# CBLIF Cobalamin binding intrinsic factor, Sus scrofa

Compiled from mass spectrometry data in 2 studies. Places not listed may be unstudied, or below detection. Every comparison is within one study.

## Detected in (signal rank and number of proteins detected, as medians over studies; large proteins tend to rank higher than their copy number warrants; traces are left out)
stomach pylorus; rank 310 of 3000 (1 study)
ileal contents; rank 100 of 270 (1 study)
duodenum; rank 1100 of 3500 (1 study)